Title: Sus scrofa CTCF CCCTC-binding factor

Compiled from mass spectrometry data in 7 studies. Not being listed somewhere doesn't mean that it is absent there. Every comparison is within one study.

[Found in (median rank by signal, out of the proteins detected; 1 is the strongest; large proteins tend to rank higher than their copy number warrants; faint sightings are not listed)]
- granulosa cells; no. 1100 of 4300 (1 study)
- lung; no. 1900 of 4600 (1 study)
- ileum; no. 1700 of 3300 (1 study)
- duodenum; no. 1900 of 3500 (1 study)
- pancreatic ductal organoids; no. 3000 of 8300 (1 study)
- distal colon; no. 2000 of 3200 (1 study)
- anterior pituitary cells; no. 3100 of 6400 (1 study)
- left ventricle; no. 2700 of 5000 (1 study)
- right ventricle; no. 2800 of 5000 (1 study)
- left atrium; no. 2900 of 5200 (1 study)
- jejunum; no. 2400 of 3500 (1 study)
- right atrium; no. 3000 of 5200 (1 study)
- pancreas; no. 4300 of 6900 (1 study)